Title: ACINUS-VENUS-TurboID versus YFP-TurboID GFP-Trap pull-downs from nucleus-enriched extracts of Arabidopsis thaliana seedlings

ACINUS is a conserved plant splicing factor and a core subunit of the ASAP complex with SAP18 and SR45. Nuclei were enriched from ten-day-old seedlings expressing either ACINUS-VENUS-TurboID (in an acinus-2 pinin double mutant) or YFP-TurboID (in Col-0). Nuclear extracts were then immunoprecipitated on GFP nanobody beads, and the co-purifying proteins were quantified label-free.

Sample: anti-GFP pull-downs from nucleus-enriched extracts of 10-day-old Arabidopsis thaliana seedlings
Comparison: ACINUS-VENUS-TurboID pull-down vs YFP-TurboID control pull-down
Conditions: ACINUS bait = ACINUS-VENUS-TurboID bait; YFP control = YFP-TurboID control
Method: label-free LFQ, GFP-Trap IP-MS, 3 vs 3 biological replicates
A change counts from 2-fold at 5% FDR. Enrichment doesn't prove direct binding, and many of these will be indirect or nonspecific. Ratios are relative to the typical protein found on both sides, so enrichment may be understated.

Of 601 proteins compared, 155 were enriched.

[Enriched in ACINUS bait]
PRP8A/PRP8B (Pre-mRNA-processing-splicing factor 8A): 1800-fold; BRR2A (DExH-box ATP-dependent RNA helicase DExH12): 1700-fold; At5g41770 (crooked neck protein, putative / cell cycle protein, putative): 950-fold; At2g45640 (Histone deacetylase complex subunit SAP18): 850-fold; At1g80930 (MIF4G domain-containing protein / MA3 domain-containing protein): 700-fold; At3g18790 (FUNCTIONS IN: molecular_function unknown): 650-fold; CLO (110 kDa U5 small nuclear ribonucleoprotein component CLO): 630-fold; AT4G39680 (SAP domain-containing protein): 580-fold; PRP19B (Pre-mRNA-processing factor 19 homolog 2): 450-fold; PRL1 (Protein pleiotropic regulatory locus 1): 390-fold; U2A' (U2 small nuclear ribonucleoprotein A'): 230-fold; SR45 (Serine/arginine-rich splicing factor SR45): 160-fold; At5g64270 (splicing factor, putative): 130-fold; GYRBC (DNA gyrase subunit B, chloroplastic): 76-fold; At3g26560 (Probable pre-mRNA-splicing factor ATP-dependent RNA helicase DEAH5): 57-fold; AT3G55220.1 (Cleavage and polyadenylation specificity factor (CPSF) A subunit protein): 42-fold; At3g49601 (FUNCTIONS IN: molecular_function unknown): 36-fold; CYP57 (Peptidyl-prolyl cis-trans isomerase CYP57): 28-fold; AT1G16810 (unknown protein): 16-fold; FLN2 (Fructokinase-like 2, chloroplastic): 12-fold; At3g47120 (Zinc finger CCCH domain-containing protein 42): 10-fold; RZ1C (Glycine-rich RNA-binding protein RZ1C): 10-fold; EIF4A3 (Eukaryotic initiation factor 4A-III homolog): 8.9-fold; At4g19190 (Uncharacterized zinc finger CCHC domain-containing protein At4g19190): 8.2-fold; AT5G53440.1 (unknown protein): 7.9-fold; DRP3A (Dynamin-related protein 3A): 7.3-fold.
At5g22880/At3g46030/At1g07790/… (Histone H2B.10): 6.2-fold; IMPA2 (Importin subunit alpha-2): 5.8-fold; CYP59 (Peptidyl-prolyl cis-trans isomerase CYP59): 5.6-fold; At1g14650 (Probable splicing factor 3A subunit 1): 4.7-fold; At1g52740/At4g13570/H2AV/… (Probable histone H2A variant 3): 3.7-fold; RPP0B/RPP0A/RPP0C (Large ribosomal subunit protein uL10y): 3.5-fold; SCPL34 (Serine carboxypeptidase-like 34): 3.1-fold; RPL12C/RPL12A (Large ribosomal subunit protein bL12cx): 3-fold; ALY4 (THO complex subunit 4D): 2.7-fold; AT3G25840 (Protein kinase superfamily protein): 2.7-fold; Y14 (RNA-binding protein Y14): 2.4-fold; RPL12A (Large ribosomal subunit protein uL11z): 2.3-fold; RPL13AA (Large ribosomal subunit protein uL13z): 2.1-fold; GAPA1 (Glyceraldehyde-3-phosphate dehydrogenase GAPA1, chloroplastic): 2.1-fold; LTA2 (Dihydrolipoyllysine-residue acetyltransferase component 4 of pyruvate dehydrogenase complex, chloroplastic): 2-fold.

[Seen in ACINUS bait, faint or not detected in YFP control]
At1g10580 (Transducin/WD40 repeat-like superfamily protein): 3/3 replicates; AT1G48620.1 (high mobility group A5): 3/3 replicates; At1g07360 (Zinc finger CCCH domain-containing protein 4): 3/3 replicates; MOS4 (Pre-mRNA-splicing factor SPF27 homolog): 3/3 replicates; CYP18-2 (Peptidyl-prolyl cis-trans isomerase CYP18-2): 3/3 replicates; At3g05070 (At3g05070): 3/3 replicates; SKIP (SNW/SKI-interacting protein): 3/3 replicates; At4g21110 (G10 family protein): 3/3 replicates; At2g38770 (P-loop containing nucleoside triphosphate hydrolases superfamily protein): 3/3 replicates; At2g23930 (Probable small nuclear ribonucleoprotein G): 3/3 replicates.
At1g13690 ((thale cress) hypothetical protein): 3/3 replicates; HMGA (HMG-Y-related protein A): 3/3 replicates; PFK1 (ATP-dependent 6-phosphofructokinase 1): 3/3 replicates; ESP3 (Pre-mRNA-splicing factor ATP-dependent RNA helicase DEAH1): 3/3 replicates; AT3G13200.1 (Cwf15 / Cwc15 cell cycle control family protein): 3/3 replicates; PFK6 (ATP-dependent 6-phosphofructokinase 6): 3/3 replicates; AT3G44850.1 (Protein kinase superfamily protein): 3/3 replicates; AT3G53030.1 (ser/arg-rich protein kinase 4): 3/3 replicates; At1g61730 (Probable transcription factor At1g61730): 3/3 replicates; At2g20330 (Transducin/WD40 repeat-like superfamily protein): 3/3 replicates.
PTAC14 (Protein PLASTID TRANSCRIPTIONALLY ACTIVE 14): 3/3 replicates; AT1G17130 (Family of unknown function (DUF572)): 3/3 replicates; AT4G20440 (small nuclear ribonucleoprotein associated protein B): 3/3 replicates; AT2G47640 (Small nuclear ribonucleoprotein family protein): 3/3 replicates; At2g44200 (CBF1-interacting co-repressor CIR, N-terminal): 3/3 replicates; AT3G04260.1 (plastid transcriptionally active 3): 3/3 replicates; At4g30220 (Probable small nuclear ribonucleoprotein F): 3/3 replicates; At3g52220 ((thale cress) hypothetical protein): 3/3 replicates; ZHD5 (Zinc-finger homeodomain protein 5): 3/3 replicates; GEBPL (GLABROUS1 enhancer-binding protein-like): 3/3 replicates.
PRS5 (Ribose-phosphate pyrophosphokinase 5, chloroplastic): 3/3 replicates; At1g06960 (U2 small nuclear ribonucleoprotein B'' 2): 3/3 replicates; AHL14 (AT-hook motif nuclear-localized protein 14): 3/3 replicates; At2g29580 (Zinc finger CCCH domain-containing protein 25): 3/3 replicates; PTAC12 (Protein PLASTID TRANSCRIPTIONALLY ACTIVE 12, chloroplastic): 3/3 replicates; VRN1 (B3 domain-containing transcription factor VRN1): 3/3 replicates; CUV (Pre-mRNA-splicing factor ATP-dependent RNA helicase DEAH7): 3/3 replicates; AT2G30000.1 (PHF5-like protein): 3/3 replicates; MURE (UDP-N-acetylmuramoyl-L-alanyl-D-glutamate--2,6-diaminopimelate ligase MurE homolog, chloroplastic): 3/3 replicates; CTN (Splicing factor Cactin): 3/3 replicates.
ATO (Splicing factor SF3a60 homolog): 3/3 replicates; AT1G31870.2 (unknown protein): 3/3 replicates; At2g16860 (GCIP-interacting family protein): 3/3 replicates; At2g18510 (RNA-binding (RRM/RBD/RNP motifs) family protein): 3/3 replicates; At5g64160 (unknown protein): 3/3 replicates; CITRX (Thioredoxin-like protein CITRX, chloroplastic): 3/3 replicates; ZHD1 (Zinc-finger homeodomain protein 1): 3/3 replicates; SMD3B (Small nuclear ribonucleoprotein SmD3b): 3/3 replicates; CKA2 (Casein kinase II subunit alpha-2): 3/3 replicates; At2g15270 (unknown protein): 3/3 replicates.
CYP65 (Peptidyl-prolyl cis-trans isomerase CYP65): 3/3 replicates; AT4G02720.1 (unknown protein): 3/3 replicates; At4g18465 (Probable pre-mRNA-splicing factor ATP-dependent RNA helicase DEAH9): 3/3 replicates; ZHD4 (Zinc-finger homeodomain protein 4): 3/3 replicates; RPS15AA/RPS15AD (Small ribosomal subunit protein uS8z/uS8w): 3/3 replicates; SH3P1 (SH3 domain-containing protein 1): 3/3 replicates; At1g01350 (Zinc finger CCCH domain-containing protein 1): 3/3 replicates; AT3G23900 (RNA recognition motif (RRM)-containing protein): 3/3 replicates; At2g29210 (splicing factor PWI domain-containing protein): 3/3 replicates; MOS2 (Protein MOS2): 3/3 replicates.
At1g51560 (Pyridoxamine 5-phosphate oxidase family protein): 3/3 replicates; At3g21140 (Pyridoxamine 5-phosphate oxidase family protein): 3/3 replicates; CYP71 (Peptidyl-prolyl cis-trans isomerase CYP71): 3/3 replicates; PFK3 (ATP-dependent 6-phosphofructokinase 3): 3/3 replicates; PTAC2 (Pentatricopeptide repeat-containing protein At1g74850, chloroplastic): 3/3 replicates; At4g14342/At3g23325 (Uncharacterized protein At4g14342): 3/3 replicates; At2g32600 (hydroxyproline-rich glycoprotein family protein): 3/3 replicates; At4g30330 (Small nuclear ribonucleoprotein family protein): 3/3 replicates; At1g27900 (Probable pre-mRNA-splicing factor ATP-dependent RNA helicase DEAH4): 3/3 replicates; CFIS2 (Pre-mRNA cleavage factor Im 25 kDa subunit 2): 3/3 replicates.
GYRBM (DNA gyrase subunit B, mitochondrial): 3/3 replicates; At3g02710 (ARM repeat superfamily protein): 3/3 replicates; GAD1 (Glutamate decarboxylase 1): 3/3 replicates; PRS2 (Ribose-phosphate pyrophosphokinase 2, chloroplastic): 3/3 replicates; CYP95 (Peptidyl-prolyl cis-trans isomerase CYP95): 3/3 replicates; PTAC6 (PLASTID TRANSCRIPTIONALLY ACTIVE protein 6, chloroplastic): 3/3 replicates; DIR6 (Dirigent protein 6): 3/3 replicates; AT4G21660 (proline-rich spliceosome-associated (PSP) family protein): 3/3 replicates; At5g28040 (Probable transcription factor At5g28040): 3/3 replicates; SMP2 (Pre-mRNA-splicing factor SLU7-B): 3/3 replicates.
SMP1 (Pre-mRNA-splicing factor SLU7-A): 3/3 replicates; EIF4A1/TIF4A-3 (Eukaryotic initiation factor 4A-1): 3/3 replicates; XCT (Protein XAP5 CIRCADIAN TIMEKEEPER): 3/3 replicates; PRS1 (Ribose-phosphate pyrophosphokinase 1, chloroplastic): 3/3 replicates; CYP18-4 (Peptidyl-prolyl cis-trans isomerase CYP18-4): 3/3 replicates; RSA1 (Protein SHORT ROOT IN SALT MEDIUM 1): 3/3 replicates; At1g48610 (Putative DNA-binding protein At1g48610): 3/3 replicates; At5g38840 (SMAD/FHA domain-containing protein): 3/3 replicates; RHON1 (Rho-N domain-containing protein 1, chloroplastic): 3/3 replicates; RH35/RH43 (DEAD-box ATP-dependent RNA helicase 35): 3/3 replicates.
At2g30620 (Histone H1.2): 3/3 replicates; CS26 (S-sulfo-L-cysteine synthase (O-acetyl-L-serine-dependent), chloroplastic): 3/3 replicates; NIT1/NIT2/NIT3 (Nitrilase 1): 3/3 replicates; AHL26 (AT-hook motif nuclear-localized protein 26): 3/3 replicates; ARS1 (Protein ABA AND ROS SENSITIVE 1): 3/3 replicates; PRP40C (Pre-mRNA-processing protein 40C): 3/3 replicates; At4g31210 (DNA topoisomerase, type IA, core): 3/3 replicates; At5g53930 (unknown protein): 3/3 replicates; At3g07790 (DGCR14-related): 3/3 replicates; STKL1 (Transcription factor STKL1): 3/3 replicates.
AT4G28990 (RNA-binding protein-related): 3/3 replicates; At3g04760 (Pentatricopeptide repeat-containing protein At3g04760, chloroplastic): 3/3 replicates; CYP63 (Peptidyl-prolyl cis-trans isomerase CYP63): 3/3 replicates; CPSF30 (30-kDa cleavage and polyadenylation specificity factor 30): 3/3 replicates; At2g25720 (unknown protein): 3/3 replicates; At5g14450 (GDSL esterase/lipase At5g14450): 3/3 replicates; MORF8 (Multiple organellar RNA editing factor 8, chloroplastic/mitochondrial): 3/3 replicates; VIPP1 (Membrane-associated protein VIPP1, chloroplastic): 3/3 replicates; AT2G25670 (BEST Arabidopsis thaliana protein match is: copper ion binding (TAIR:AT4G32610.1)): 3/3 replicates; At5g22840 (Protein kinase superfamily protein): 3/3 replicates.
BZIP18 (bZIP transcription factor 18): 3/3 replicates; RPL10 (Large ribosomal subunit protein uL10c): 3/3 replicates; RNE (Ribonuclease E/G-like protein, chloroplastic): 3/3 replicates; MSI4 (WD-40 repeat-containing protein MSI4): 3/3 replicates.

Among the most enriched proteins are U5 snRNP and spliceosome core factors, including PRP8, BRR2A, CLO, a crooked neck homolog, PRL1 and PRP19B, as well as the ASAP partners SAP18 and SR45. Chloroplast DNA gyrase subunit B also scores highly, which may reflect plastid material carried into the nuclear preparation. Bait and control lines differ in genetic background as well as in the fused protein.